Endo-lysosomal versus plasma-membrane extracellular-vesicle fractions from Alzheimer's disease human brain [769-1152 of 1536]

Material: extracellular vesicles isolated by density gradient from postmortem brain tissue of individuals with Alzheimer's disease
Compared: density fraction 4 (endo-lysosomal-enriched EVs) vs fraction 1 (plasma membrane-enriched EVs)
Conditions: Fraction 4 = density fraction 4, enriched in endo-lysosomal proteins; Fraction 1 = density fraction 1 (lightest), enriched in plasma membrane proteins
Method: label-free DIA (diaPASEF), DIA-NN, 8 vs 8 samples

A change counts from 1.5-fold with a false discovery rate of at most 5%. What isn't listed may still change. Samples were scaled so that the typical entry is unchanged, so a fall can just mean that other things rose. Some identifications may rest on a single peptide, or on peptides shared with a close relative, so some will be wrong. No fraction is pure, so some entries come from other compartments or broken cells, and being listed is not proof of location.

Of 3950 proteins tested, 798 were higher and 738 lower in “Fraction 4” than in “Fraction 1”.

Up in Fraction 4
CTNNB1 (Catenin beta-1): 2.4x, 8/8 agree; CPT1A (Carnitine O-palmitoyltransferase 1, liver isoform): 2.4x, 5/5 agree; SAMM50 (Sorting and assembly machinery component 50 homolog): 2.4x, 7/8 agree; TMEM106B (Transmembrane protein 106B): 2.4x, 7/8 agree; CALR (Calreticulin): 2.4x, 8/8 agree; TMEM43 (Transmembrane protein 43): 2.4x, 8/8 agree; SLC2A13 (Proton myo-inositol cotransporter): 2.4x, 8/8 agree; LMF1 (Lipase maturation factor 1): 2.4x, 6/7 agree; RPL30 (Large ribosomal subunit protein eL30): 2.4x, 8/8 agree; PRKAG1 (5'-AMP-activated protein kinase subunit gamma-1): 2.4x, 8/8 agree; DAAM2 (Disheveled-associated activator of morphogenesis 2): 2.4x, 7/7 agree; ATP8A2/ATP8A1 (Phospholipid-transporting ATPase IB): 2.4x, 8/8 agree; SFXN1 (Sideroflexin-1): 2.4x, 8/8 agree; ARFGAP1 (ADP-ribosylation factor GTPase-activating protein 1): 2.4x, 3/3 agree; LIN7A/LIN7C (Protein lin-7 homolog A): 2.4x, 6/8 agree; NCEH1 (Neutral cholesterol ester hydrolase 1): 2.4x, 8/8 agree; SEZ6L2 (Seizure 6-like protein 2): 2.4x, 7/7 agree; ITPR2 (Inositol 1,4,5-trisphosphate-gated calcium channel ITPR2): 2.4x, 4/4 agree; RNF170 (E3 ubiquitin-protein ligase RNF170): 2.4x, 3/3 agree; KIAA0513 (Uncharacterized protein KIAA0513): 2.4x, 6/7 agree; FIBP (Acidic fibroblast growth factor intracellular-binding protein): 2.4x, 8/8 agree; RCN1 (Reticulocalbin-1): 2.4x, 8/8 agree; GNA13 (Guanine nucleotide-binding protein subunit alpha-13): 2.4x, 7/8 agree; FAS (Tumor necrosis factor receptor superfamily member 6): 2.3x, 5/5 agree; NRBP2 (Nuclear receptor-binding protein 2): 2.3x, 6/7 agree.
ESYT1 (Extended synaptotagmin-1): 2.3x, 7/8 agree; EHD1/EHD3 (EH domain-containing protein 1): 2.3x, 8/8 agree; SSR4 (Translocon-associated protein subunit delta): 2.3x, 6/6 agree; MBOAT7 (Membrane-bound acylglycerophosphatidylinositol O-acyltransferase MBOAT7): 2.3x, 8/8 agree; IGFBP5 (Insulin-like growth factor-binding protein 5): 2.3x, 6/7 agree; PDXK (Pyridoxal kinase): 2.3x, 7/8 agree; PFKL (ATP-dependent 6-phosphofructokinase, liver type): 2.3x, 7/8 agree; CYBC1 (Cytochrome b-245 chaperone 1): 2.3x, 5/5 agree; RPN2 (Dolichyl-diphosphooligosaccharide--protein glycosyltransferase subunit 2): 2.3x, 8/8 agree; MAP4K4/MINK1/TNIK (Mitogen-activated protein kinase kinase kinase kinase 4): 2.3x, 8/8 agree; SLC25A4 (ADP/ATP translocase 1): 2.3x, 8/8 agree; TIAM2 (Rho guanine nucleotide exchange factor TIAM2): 2.3x, 6/7 agree; WDR13 (WD repeat-containing protein 13): 2.3x, 4/5 agree; DHRS7 (Dehydrogenase/reductase SDR family member 7): 2.3x, 8/8 agree; GNL1 (Guanine nucleotide-binding protein-like 1): 2.3x, 6/6 agree; FAF2 (FAS-associated factor 2): 2.3x, 6/6 agree; CMPK1 (UMP-CMP kinase): 2.3x, 8/8 agree; KDSR (3-ketodihydrosphingosine reductase): 2.3x, 8/8 agree; PHPT1 (14 kDa phosphohistidine phosphatase): 2.3x, 6/8 agree; TGOLN2 (Trans-Golgi network integral membrane protein 2): 2.3x, 6/7 agree; ATG9A (Autophagy-related protein 9A): 2.3x, 6/6 agree; TSR2 (Pre-rRNA-processing protein TSR2 homolog): 2.3x, 4/5 agree; SYNGR3 (Synaptogyrin-3): 2.3x, 8/8 agree; SLC25A5/SLC25A4/SLC25A6 (ADP/ATP translocase 2): 2.3x, 8/8 agree; UBE4A (Ubiquitin conjugation factor E4 A): 2.3x, 5/5 agree.
GBA1 (Lysosomal acid glucosylceramidase): 2.3x, 8/8 agree; DIRAS2 (GTP-binding protein Di-Ras2): 2.3x, 6/7 agree; S1PR1 (Sphingosine 1-phosphate receptor 1): 2.3x, 8/8 agree; RAE1 (mRNA export factor RAE1): 2.3x, 4/4 agree; COX5A (Cytochrome c oxidase subunit 5A, mitochondrial): 2.3x, 7/8 agree; NDUFA11 (NADH dehydrogenase [ubiquinone] 1 alpha subcomplex subunit 11): 2.3x, 6/6 agree; LMAN1 (Protein ERGIC-53): 2.3x, 7/7 agree; GK (Glycerol kinase): 2.3x, 4/4 agree; UQCRC2 (Cytochrome b-c1 complex subunit 2, mitochondrial): 2.3x, 8/8 agree; TMX3 (Protein disulfide-isomerase TMX3): 2.3x, 8/8 agree; DSTN (Destrin): 2.3x, 7/8 agree; ABCA2 (ATP-binding cassette sub-family A member 2): 2.3x, 5/5 agree; ADGRG1 (Adhesion G-protein coupled receptor G1): 2.3x, 6/6 agree; TANC2 (Protein TANC2): 2.2x, 7/8 agree; PSMD8 (26S proteasome non-ATPase regulatory subunit 8): 2.2x, 5/5 agree; PPIB (Peptidyl-prolyl cis-trans isomerase B): 2.2x, 8/8 agree; SLC39A14 (Metal cation symporter ZIP14): 2.2x, 6/6 agree; MYO18A (Unconventional myosin-XVIIIa): 2.2x, 7/7 agree; AGFG1 (Arf-GAP domain and FG repeat-containing protein 1): 2.2x, 7/7 agree; LMAN2 (Vesicular integral-membrane protein VIP36): 2.2x, 8/8 agree; DYNC1H1 (Cytoplasmic dynein 1 heavy chain 1): 2.2x, 8/8 agree; NDUFA8 (NADH dehydrogenase [ubiquinone] 1 alpha subcomplex subunit 8): 2.2x, 8/8 agree; SRC (Proto-oncogene tyrosine-protein kinase Src): 2.2x, 7/8 agree; INPP4A (Inositol polyphosphate-4-phosphatase type I A): 2.2x, 6/7 agree; MYO5A (Unconventional myosin-Va): 2.2x, 8/8 agree.
TECR (Very-long-chain enoyl-CoA reductase): 2.2x, 8/8 agree; TMEM65 (Transmembrane protein 65): 2.2x, 4/5 agree; SLC9B2 (Sodium/hydrogen exchanger 9B2): 2.2x, 3/3 agree; ATP5MG (ATP synthase F(0) complex subunit g, mitochondrial): 2.2x, 8/8 agree; HSP90B1 (Endoplasmin): 2.2x, 8/8 agree; CD99 (CD99 antigen): 2.2x, 5/6 agree; PBXIP1 (Pre-B-cell leukemia transcription factor-interacting protein 1): 2.2x, 8/8 agree; SLC6A9 (Sodium- and chloride-dependent glycine transporter 1): 2.2x, 7/8 agree; B3GLCT (Beta-1,3-glucosyltransferase): 2.2x, 8/8 agree; ADCY8 (Adenylate cyclase type 8): 2.2x, 6/6 agree; WNK1/WNK2 (Serine/threonine-protein kinase WNK1): 2.2x, 6/7 agree; GET3 (ATPase GET3): 2.2x, 8/8 agree; UBA1 (Ubiquitin-like modifier-activating enzyme 1): 2.2x, 7/8 agree; HSP90AB1/HSP90AB3P (Heat shock protein HSP 90-beta): 2.2x, 7/8 agree; ANO6 (Anoctamin-6): 2.2x, 8/8 agree; ABCA1 (Phospholipid-transporting ATPase ABCA1): 2.2x, 7/7 agree; ARHGEF7 (Rho guanine nucleotide exchange factor 7): 2.2x, 3/3 agree; HNRNPA1 (Heterogeneous nuclear ribonucleoprotein A1): 2.2x, 6/6 agree; LNPEP (Leucyl-cystinyl aminopeptidase): 2.2x, 8/8 agree; GJB2 (Gap junction beta-2 protein): 2.2x, 5/5 agree; ITPKB (Inositol-trisphosphate 3-kinase B): 2.2x, 4/5 agree; STK39 (STE20/SPS1-related proline-alanine-rich protein kinase): 2.2x, 5/6 agree; DNAJA4 (DnaJ homolog subfamily A member 4): 2.2x, 5/7 agree; ERGIC1 (Endoplasmic reticulum-Golgi intermediate compartment protein 1): 2.2x, 5/5 agree; C1QC (Complement C1q subcomponent subunit C): 2.2x, 7/8 agree.
ERP29 (Endoplasmic reticulum resident protein 29): 2.2x, 7/8 agree; FRMD5 (FERM domain-containing protein 5): 2.2x, 7/7 agree; CSE1L (Exportin-2): 2.2x, 7/8 agree; NSDHL (Sterol-4-alpha-carboxylate 3-dehydrogenase, decarboxylating): 2.2x, 7/7 agree; PAM (Peptidyl-glycine alpha-amidating monooxygenase): 2.2x, 8/8 agree; YWHAG (14-3-3 protein gamma): 2.2x, 7/8 agree; STOML2 (Stomatin-like protein 2, mitochondrial): 2.2x, 5/5 agree; CLCC1 (Chloride channel CLIC-like protein 1): 2.1x, 5/5 agree; CIB1 (Calcium and integrin-binding protein 1): 2.1x, 6/6 agree; SH3GLB2 (Endophilin-B2): 2.1x, 8/8 agree; RTCA (RNA 3'-terminal phosphate cyclase): 2.1x, 7/7 agree; TMED10 (Transmembrane emp24 domain-containing protein 10): 2.1x, 8/8 agree; ILVBL (2-hydroxyacyl-CoA lyase 2): 2.1x, 8/8 agree; ALDH3A2 (Aldehyde dehydrogenase family 3 member A2): 2.1x, 7/8 agree; CLCN3 (H(+)/Cl(-) exchange transporter 3): 2.1x, 8/8 agree; ACSL3 (Fatty acid CoA ligase Acsl3): 2.1x, 7/8 agree; NDUFA12 (NADH dehydrogenase [ubiquinone] 1 alpha subcomplex subunit 12): 2.1x, 7/8 agree; ARF6 (ADP-ribosylation factor 6): 2.1x, 7/8 agree; GANAB (Neutral alpha-glucosidase AB): 2.1x, 8/8 agree; SRI (Sorcin): 2.1x, 8/8 agree; RAB3B (Ras-related protein Rab-3B): 2.1x, 7/7 agree; TBCB (Tubulin-folding cofactor B): 2.1x, 7/8 agree; NDUFA4 (Cytochrome c oxidase subunit NDUFA4): 2.1x, 8/8 agree; P2RY12 (P2Y purinoceptor 12): 2.1x, 6/8 agree; SLC35G2 (Solute carrier family 35 member G2): 2.1x, 7/7 agree.
SPARC (SPARC): 2.1x, 8/8 agree; DNAJB1 (DnaJ homolog subfamily B member 1): 2.1x, 7/8 agree; PLP2 (Proteolipid protein 2): 2.1x, 4/4 agree; ITPK1 (Inositol-tetrakisphosphate 1-kinase): 2.1x, 7/8 agree; COX7A2 (Cytochrome c oxidase subunit 7A2, mitochondrial): 2.1x, 6/6 agree; SLC4A1 (Band 3 anion transport protein): 2.1x, 8/8 agree; CRYAB (Alpha-crystallin B chain): 2.1x, 8/8 agree; DDX1 (ATP-dependent RNA helicase DDX1): 2.1x, 7/7 agree; SLC25A3 (Solute carrier family 25 member 3): 2.1x, 8/8 agree; LRPAP1 (Alpha-2-macroglobulin receptor-associated protein): 2.1x, 6/6 agree; MPC2 (Mitochondrial pyruvate carrier 2): 2.1x, 7/8 agree; SYNGR1 (Synaptogyrin-1): 2.1x, 8/8 agree; GCA (Grancalcin): 2.1x, 5/7 agree; PHB1 (Prohibitin 1): 2.1x, 6/8 agree; RTN1 (Reticulon-1): 2.1x, 7/8 agree; GLG1 (Golgi apparatus protein 1): 2.1x, 8/8 agree; CNIH4 (Protein cornichon homolog 4): 2.1x, 7/8 agree; CLTCL1/CLTC (Clathrin heavy chain 2): 2.1x, 8/8 agree; GPD2 (Glycerol-3-phosphate dehydrogenase, mitochondrial): 2.1x, 8/8 agree; CTNND1 (Catenin delta-1): 2.1x, 8/8 agree; MBOAT2 (Membrane-bound glycerophospholipid O-acyltransferase 2): 2.1x, 4/4 agree; RAB3GAP1 (Rab3 GTPase-activating protein catalytic subunit): 2.1x, 6/6 agree; CLTC (Clathrin heavy chain 1): 2.1x, 8/8 agree; HAPLN4 (Hyaluronan and proteoglycan link protein 4): 2.1x, 6/7 agree; SERPINH1 (Serpin H1): 2.1x, 7/8 agree.
CSNK1A1 (Casein kinase I isoform alpha): 2.1x, 6/6 agree; ATP5MK (ATP synthase F(0) complex subunit k, mitochondrial): 2.1x, 8/8 agree; TSPAN18 (Tetraspanin-18): 2.1x, 3/3 agree; ATP5MF (ATP synthase F(0) complex subunit f, mitochondrial): 2.1x, 8/8 agree; VPS35L (VPS35 endosomal protein-sorting factor-like): 2x, 6/6 agree; ERP44 (Endoplasmic reticulum resident protein 44): 2x, 8/8 agree; VPS4A (Vacuolar protein sorting-associated protein 4A): 2x, 7/7 agree; AP3D1 (AP-3 complex subunit delta-1): 2x, 8/8 agree; IMMT (MICOS complex subunit MIC60): 2x, 6/7 agree; ATP5PD (ATP synthase peripheral stalk subunit d, mitochondrial): 2x, 8/8 agree; IGF2R (Cation-independent mannose-6-phosphate receptor): 2x, 6/7 agree; C2CD5 (C2 domain-containing protein 5): 2x, 6/7 agree; HACD3 (Very-long-chain (3R)-3-hydroxyacyl-CoA dehydratase 3): 2x, 8/8 agree; CCT6B (T-complex protein 1 subunit zeta-2): 2x, 8/8 agree; PLD3 (5'-3' exonuclease PLD3): 2x, 8/8 agree; GDPD5 (Glycerophosphodiester phosphodiesterase domain-containing protein 5): 2x, 6/7 agree; MAP2K1 (Dual specificity mitogen-activated protein kinase kinase 1): 2x, 7/8 agree; YWHAH (14-3-3 protein eta): 2x, 7/8 agree; FAM3C (Protein FAM3C): 2x, 6/7 agree; NPTXR (Neuronal pentraxin receptor): 2x, 8/8 agree; COX6B1 (Cytochrome c oxidase subunit 6B1): 2x, 8/8 agree; MGST3 (Glutathione S-transferase 3, mitochondrial): 2x, 7/8 agree; HM13 (Signal peptide peptidase): 2x, 4/4 agree; EEF1A2 (Elongation factor 1-alpha 2): 2x, 7/8 agree; ATCAY (Caytaxin): 2x, 6/8 agree.
RDH14 (Retinol dehydrogenase 14): 2x, 7/8 agree; TSPAN13 (Tetraspanin-13): 2x, 5/5 agree; TMEM70 (Transmembrane protein 70, mitochondrial): 2x, 5/5 agree; PCYOX1L (Prenylcysteine oxidase 1-like): 2x, 8/8 agree; DCLK1 (Serine/threonine-protein kinase DCLK1): 2x, 8/8 agree; RNF17 (RING finger protein 17): 2x, 5/6 agree; SRGAP3 (SLIT-ROBO Rho GTPase-activating protein 3): 2x, 5/6 agree; UQCR11 (Cytochrome b-c1 complex subunit 10): 2x, 7/7 agree; MT-CO2 (Cytochrome c oxidase subunit 2): 2x, 8/8 agree; CLU (Clusterin): 2x, 8/8 agree; CNPY3 (Protein canopy homolog 3): 2x, 8/8 agree; GSTK1 (Glutathione S-transferase kappa 1): 2x, 7/7 agree; APP (Amyloid-beta precursor protein): 2x, 8/8 agree; BCAS3 (BCAS3 microtubule associated cell migration factor): 2x, 5/5 agree; SLC6A13 (Sodium- and chloride-dependent GABA transporter 2): 2x, 4/4 agree; ABCB6 (ATP-binding cassette sub-family B member 6): 2x, 8/8 agree; EPHX1 (Epoxide hydrolase 1): 2x, 8/8 agree.

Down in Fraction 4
HRAS (GTPase HRas): 2x, 7/8 agree; AK3 (GTP:AMP phosphotransferase AK3, mitochondrial): 2x, 7/8 agree; GOT2 (Aspartate aminotransferase, mitochondrial): 2x, 8/8 agree; PTGR1 (Prostaglandin reductase 1): 2x, 8/8 agree; APEX1 (DNA repair nuclease/redox regulator APEX1): 2x, 8/8 agree; RO60 (RNA-binding protein RO60): 2x, 7/8 agree; DDT (D-dopachrome decarboxylase): 2x, 8/8 agree; GNPNAT1 (Glucosamine 6-phosphate N-acetyltransferase): 2x, 7/7 agree; DPYSL2 (Dihydropyrimidinase-related protein 2): 2x, 8/8 agree; PPP5C (Serine/threonine-protein phosphatase 5): 2x, 8/8 agree; LYPLA1 (Acyl-protein thioesterase 1): 2x, 8/8 agree; BLMH (Bleomycin hydrolase): 2x, 8/8 agree; ANXA1 (Annexin A1): 2x, 8/8 agree; QPRT (Nicotinate-nucleotide pyrophosphorylase [carboxylating]): 2x, 8/8 agree; HPCAL1/NCALD/HPCA (Hippocalcin-like protein 1): 2x, 8/8 agree; ACP1 (Low molecular weight phosphotyrosine protein phosphatase): 2x, 8/8 agree; SRM (Spermidine synthase): 2x, 8/8 agree; NYAP2 (Neuronal tyrosine-phosphorylated phosphoinositide-3-kinase adapter 2): 2x, 5/6 agree; HPCAL4 (Hippocalcin-like protein 4): 2x, 8/8 agree; PSMA4 (Proteasome subunit alpha type-4): 2x, 8/8 agree; RHOA (Transforming protein RhoA): 2x, 8/8 agree; UFC1 (Ubiquitin-fold modifier-conjugating enzyme 1): 2x, 7/7 agree; GNA14/GNA11/GNAQ (Guanine nucleotide-binding protein subunit alpha-14): 2x, 8/8 agree; ASL (Argininosuccinate lyase): 2x, 7/8 agree.
CCN2 (CCN family member 2): 2x, 6/6 agree; ACSS1 (Acetyl-coenzyme A synthetase 2-like, mitochondrial): 2x, 8/8 agree; AKR1B1 (Aldo-keto reductase family 1 member B1): 2x, 8/8 agree; HMGCL (Hydroxymethylglutaryl-CoA lyase, mitochondrial): 2x, 8/8 agree; PTGDS (Prostaglandin-H2 D-isomerase): 2x, 6/8 agree; AAMDC (Mth938 domain-containing protein): 2x, 6/6 agree; GBP1 (Guanylate-binding protein 1): 2x, 7/7 agree; FABP5 (Fatty acid-binding protein 5): 2x, 8/8 agree; GMPR2 (GMP reductase 2): 2x, 8/8 agree; APEH (Acylamino-acid-releasing enzyme): 2x, 8/8 agree; MAT2A (S-adenosylmethionine synthase isoform type-2): 2x, 8/8 agree; GPD1L (Glycerol-3-phosphate dehydrogenase 1-like protein): 2x, 8/8 agree; IGHG3 (Immunoglobulin heavy constant gamma 3): 2x, 6/8 agree; FOLR2 (Folate receptor beta): 2x, 7/8 agree; TLE1/TLE4 (Transducin-like enhancer protein 1): 2x, 5/5 agree; ALDH2 (Aldehyde dehydrogenase, mitochondrial): 2x, 8/8 agree; RAP1A (Ras-related protein Rap-1A): 2x, 8/8 agree; MAG (Myelin-associated glycoprotein): 2x, 8/8 agree; WARS1 (Tryptophan--tRNA ligase, cytoplasmic): 2x, 8/8 agree; SIRPA (Tyrosine-protein phosphatase non-receptor type substrate 1): 2x, 8/8 agree; EIF2S1 (Eukaryotic translation initiation factor 2 subunit 1): 2x, 8/8 agree; ARF3/ARF1 (ADP-ribosylation factor 3): 2x, 8/8 agree; IRGQ (Immunity-related GTPase family Q protein): 2x, 7/8 agree; GNPDA1/GNPDA2 (Glucosamine-6-phosphate deaminase 1): 2x, 7/8 agree.
CPNE4 (Copine-4): 2x, 8/8 agree; FN3KRP (Ketosamine-3-kinase): 2x, 7/8 agree; CALB2 (Calretinin): 2x, 8/8 agree; NCAM2 (Neural cell adhesion molecule 2): 2x, 8/8 agree; HLA-B (HLA class I histocompatibility antigen, B alpha chain): 2x, 8/8 agree; CPPED1 (Serine/threonine-protein phosphatase CPPED1): 2x, 7/8 agree; HDGFL3 (Hepatoma-derived growth factor-related protein 3): 2x, 8/8 agree; HINT2 (Adenosine 5'-monophosphoramidase HINT2): 2x, 7/7 agree; FH (Fumarate hydratase, mitochondrial): 1.9x, 7/8 agree; SETSIP/SET (Protein SETSIP): 1.9x, 7/8 agree; CD14 (Monocyte differentiation antigen CD14): 1.9x, 7/7 agree; HADH (Hydroxyacyl-coenzyme A dehydrogenase, mitochondrial): 1.9x, 8/8 agree; TRAPPC6B (Trafficking protein particle complex subunit 6B): 1.9x, 5/5 agree; PSMA1 (Proteasome subunit alpha type-1): 1.9x, 8/8 agree; COQ7 (NADPH-dependent 3-demethoxyubiquinone 3-hydroxylase, mitochondrial): 1.9x, 5/5 agree; DLD (Dihydrolipoyl dehydrogenase, mitochondrial): 1.9x, 8/8 agree; OMG (Oligodendrocyte-myelin glycoprotein): 1.9x, 8/8 agree; GRM1 (Metabotropic glutamate receptor 1): 1.9x, 8/8 agree; ACO1 (Cytoplasmic aconitate hydratase): 1.9x, 8/8 agree; GSTP1 (Glutathione S-transferase P): 1.9x, 8/8 agree; PAK2 (Serine/threonine-protein kinase PAK 2): 1.9x, 7/8 agree; HPX (Hemopexin): 1.9x, 8/8 agree; PSMB1 (Proteasome subunit beta type-1): 1.9x, 7/8 agree; PITHD1 (PITH domain-containing protein 1): 1.9x, 8/8 agree.
PAK1 (Serine/threonine-protein kinase PAK 1): 1.9x, 8/8 agree; VCP (Transitional endoplasmic reticulum ATPase): 1.9x, 8/8 agree; HDGF (Hepatoma-derived growth factor): 1.9x, 6/7 agree; VCAN (Versican core protein): 1.9x, 8/8 agree; MAP7D2 (MAP7 domain-containing protein 2): 1.9x, 6/7 agree; PPA1 (Inorganic pyrophosphatase): 1.9x, 8/8 agree; IGLON5 (IgLON family member 5): 1.9x, 7/8 agree; SARS1 (Serine--tRNA ligase, cytoplasmic): 1.9x, 8/8 agree; HLA-C (HLA class I histocompatibility antigen, C alpha chain): 1.9x, 6/8 agree; WASL (Actin nucleation-promoting factor WASL): 1.9x, 7/8 agree; HLA-H/HLA-A/HLA-C (Putative HLA class I histocompatibility antigen, alpha chain H): 1.9x, 7/7 agree; FCGBP (IgGFc-binding protein): 1.9x, 4/5 agree; CARHSP1 (Calcium-regulated heat-stable protein 1): 1.9x, 8/8 agree; MAP1A (Microtubule-associated protein 1A): 1.9x, 8/8 agree; PAICS (Bifunctional phosphoribosylaminoimidazole carboxylase/phosphoribosylaminoimidazole succinocarboxamide synthetase): 1.9x, 8/8 agree; GSTO1 (Glutathione S-transferase omega-1): 1.9x, 8/8 agree; NPEPPS (Puromycin-sensitive aminopeptidase): 1.9x, 8/8 agree; ISOC2 (Isochorismatase domain-containing protein 2): 1.9x, 8/8 agree; ECHS1 (Enoyl-CoA hydratase, mitochondrial): 1.9x, 8/8 agree; UGP2 (UTP--glucose-1-phosphate uridylyltransferase): 1.9x, 8/8 agree; GARS1 (Glycine--tRNA ligase): 1.9x, 7/8 agree; RSU1 (Ras suppressor protein 1): 1.9x, 6/8 agree; SCN2B (Sodium channel regulatory subunit beta-2): 1.9x, 8/8 agree; TKT (Transketolase): 1.9x, 8/8 agree.
NINJ1 (Ninjurin-1): 1.9x, 7/8 agree; IL1RAPL1 (Interleukin-1 receptor accessory protein-like 1): 1.9x, 7/7 agree; TAGLN2 (Transgelin-2): 1.9x, 8/8 agree; HLA-A (HLA class I histocompatibility antigen, A alpha chain): 1.9x, 6/8 agree; RIDA (2-iminobutanoate/2-iminopropanoate deaminase): 1.9x, 8/8 agree; CD47 (Leukocyte surface antigen CD47): 1.9x, 8/8 agree; AKR7A3 (Aldo-keto reductase family 7 member A3): 1.9x, 7/8 agree; DPYSL3 (Dihydropyrimidinase-related protein 3): 1.9x, 8/8 agree; NIF3L1 (NIF3-like protein 1): 1.9x, 8/8 agree; S100A9 (Protein S100-A9): 1.9x, 4/5 agree; ACO2 (Aconitate hydratase, mitochondrial): 1.9x, 8/8 agree; PTPRJ (Receptor-type tyrosine-protein phosphatase eta): 1.9x, 8/8 agree; GPHN (Gephyrin): 1.9x, 7/8 agree; LGALSL (Galectin-related protein): 1.9x, 8/8 agree; C4B (Complement C4-B): 1.9x, 6/7 agree; HSPE1 (10 kDa heat shock protein, mitochondrial): 1.9x, 8/8 agree; PSMA7 (Proteasome subunit alpha type-7): 1.9x, 7/8 agree; GOLGA7B (Golgin subfamily A member 7B): 1.9x, 7/7 agree; FUS (RNA-binding protein FUS): 1.9x, 7/8 agree; ACYP2 (Acylphosphatase-2): 1.9x, 8/8 agree; TXN (Thioredoxin): 1.9x, 8/8 agree; DDX17 (Probable ATP-dependent RNA helicase DDX17): 1.9x, 5/5 agree; APOA1 (Apolipoprotein A-I): 1.9x, 8/8 agree; MT1F (Metallothionein-1F): 1.9x, 7/8 agree.
PPP1R7 (Protein phosphatase 1 regulatory subunit 7): 1.9x, 8/8 agree; SH3BGRL (Adapter SH3BGRL): 1.8x, 7/8 agree; PIN4 (Peptidyl-prolyl cis-trans isomerase NIMA-interacting 4): 1.8x, 7/7 agree; IDI1 (Isopentenyl-diphosphate Delta-isomerase 1): 1.8x, 8/8 agree; MPZL1 (Myelin protein zero-like protein 1): 1.8x, 6/8 agree; RAP1B/RAP1A (Ras-related protein Rap-1b): 1.8x, 8/8 agree; UBQLN1 (Ubiquilin-1): 1.8x, 7/8 agree; ITGA1 (Integrin alpha-1): 1.8x, 8/8 agree; GCDH (Glutaryl-CoA dehydrogenase, mitochondrial): 1.8x, 8/8 agree; PGD (6-phosphogluconate dehydrogenase, decarboxylating): 1.8x, 8/8 agree; SERPINA3 (Alpha-1-antichymotrypsin): 1.8x, 5/7 agree; NRCAM (Neuronal cell adhesion molecule): 1.8x, 8/8 agree; ETFRF1 (Electron transfer flavoprotein regulatory factor 1): 1.8x, 7/7 agree; TPPP3 (Tubulin polymerization-promoting protein family member 3): 1.8x, 8/8 agree; APRT (Adenine phosphoribosyltransferase): 1.8x, 8/8 agree; PSMB2 (Proteasome subunit beta type-2): 1.8x, 7/8 agree; PSMA3 (Proteasome subunit alpha type-3): 1.8x, 7/8 agree; CAT (Catalase): 1.8x, 7/8 agree; HSPA4 (Heat shock 70 kDa protein 4): 1.8x, 8/8 agree; RAP2B (Ras-related protein Rap-2b): 1.8x, 8/8 agree; XPNPEP1 (Xaa-Pro aminopeptidase 1): 1.8x, 8/8 agree; HSPA8 (Heat shock cognate 71 kDa protein): 1.8x, 8/8 agree; OSGEP (tRNA N6-adenosine threonylcarbamoyltransferase): 1.8x, 7/7 agree; MDH2 (Malate dehydrogenase, mitochondrial): 1.8x, 8/8 agree.
RPS27A (Ubiquitin-ribosomal protein eS31 fusion protein): 1.8x, 8/8 agree; ILF3 (Interleukin enhancer-binding factor 3): 1.8x, 8/8 agree; PABPC1/PABPC4 (Polyadenylate-binding protein 1): 1.8x, 7/8 agree; PCMT1 (Protein-L-isoaspartate(D-aspartate) O-methyltransferase): 1.8x, 8/8 agree; RANBP3 (Ran-binding protein 3): 1.8x, 8/8 agree; MAP2 (Microtubule-associated protein 2): 1.8x, 8/8 agree; GMFB (Glia maturation factor beta): 1.8x, 7/8 agree; MPI (Mannose-6-phosphate isomerase): 1.8x, 8/8 agree; ALPL (Alkaline phosphatase, tissue-nonspecific isozyme): 1.8x, 7/8 agree; PEPD (Xaa-Pro dipeptidase): 1.8x, 8/8 agree; RAB27B (Ras-related protein Rab-27B): 1.8x, 8/8 agree; NAGA (Alpha-N-acetylgalactosaminidase): 1.8x, 7/7 agree; NADK2 (NAD kinase 2, mitochondrial): 1.8x, 7/7 agree; SYT3 (Synaptotagmin-3): 1.8x, 8/8 agree; UBE2Z (Ubiquitin-conjugating enzyme E2 Z): 1.8x, 8/8 agree; TAGLN (Transgelin): 1.8x, 8/8 agree; LSM2 (U6 snRNA-associated Sm-like protein LSm2): 1.8x, 8/8 agree; ALDH9A1 (4-trimethylaminobutyraldehyde dehydrogenase): 1.8x, 7/8 agree; AGO1 (Protein argonaute-1): 1.8x, 7/7 agree; COL18A1 (Collagen alpha-1(XVIII) chain): 1.8x, 7/7 agree; PSMB4 (Proteasome subunit beta type-4): 1.8x, 7/8 agree; PSMA5 (Proteasome subunit alpha type-5): 1.8x, 8/8 agree; LHPP (Phospholysine phosphohistidine inorganic pyrophosphate phosphatase): 1.8x, 7/8 agree; MT2A/MT1E/MT1G/… (Metallothionein-2): 1.8x, 8/8 agree.
PVR (Poliovirus receptor): 1.8x, 8/8 agree; RAB5C (Ras-related protein Rab-5C): 1.8x, 8/8 agree; GLUL (Glutamine synthetase): 1.8x, 8/8 agree; FABP7 (Fatty acid-binding protein, brain): 1.8x, 8/8 agree; GRM7 (Metabotropic glutamate receptor 7): 1.8x, 8/8 agree; FKBP1A (Peptidyl-prolyl cis-trans isomerase FKBP1A): 1.8x, 8/8 agree; PTGR2 (Prostaglandin reductase 2): 1.8x, 8/8 agree; CUL4B (Cullin-4B): 1.8x, 7/8 agree; PSME2 (Proteasome activator complex subunit 2): 1.8x, 8/8 agree; CHRM1 (Muscarinic acetylcholine receptor M1): 1.8x, 6/6 agree; CNTNAP5 (Contactin-associated protein-like 5): 1.8x, 5/5 agree; ANXA4 (Annexin A4): 1.8x, 7/8 agree; TATDN1 (Deoxyribonuclease TATDN1): 1.8x, 7/8 agree; LTA4H (Leukotriene A-4 hydrolase): 1.8x, 8/8 agree; TXNDC17 (Thioredoxin domain-containing protein 17): 1.8x, 8/8 agree; RP2 (Protein XRP2): 1.8x, 7/8 agree; HEBP1 (Heme-binding protein 1): 1.8x, 8/8 agree; H1-4/H1-3/H1-2 (Histone H1.4): 1.8x, 7/7 agree; BPNT1 (3'(2'),5'-bisphosphate nucleotidase 1): 1.8x, 8/8 agree; NLN (Neurolysin, mitochondrial): 1.8x, 6/8 agree; LDHA/LDHB (L-lactate dehydrogenase A chain): 1.8x, 6/8 agree; FAF1 (FAS-associated factor 1): 1.8x, 6/8 agree; GNB4 (Guanine nucleotide-binding protein subunit beta-4): 1.8x, 8/8 agree; RAB2A/RAB2B (Ras-related protein Rab-2A): 1.8x, 7/8 agree.